== Drosophila melanogaster Dmel\CG31373 Peptide deformylase ==

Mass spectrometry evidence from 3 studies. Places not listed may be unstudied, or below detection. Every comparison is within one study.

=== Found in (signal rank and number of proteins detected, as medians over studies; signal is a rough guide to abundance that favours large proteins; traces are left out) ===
- prepupa — rank 1900 of 6900 (1 study)
- larva — rank 2700 of 5100 (2 studies, 2400 to 3100)

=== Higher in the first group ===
- POLγ exonuclease-deficient mtDNA mutator vs tamas wild-type control — fat body of third instar Drosophila melanogaster larvae — 3.5× (n=4)
- P. entomophila infection (6 h) vs uninfected — dissected guts of adult male Drosophila melanogaster — 2.2× (n=5)
- P. entomophila infection (16 h) vs uninfected — dissected guts of adult male Drosophila melanogaster — 2.3× (n=5)
- P. entomophila infection (16 h) vs uninfected — dissected guts of adult female Drosophila melanogaster — 2.6× (n=5)
- Lsp2 knockdown vs control — Drosophila melanogaster prepupae — 2.9× (n=6)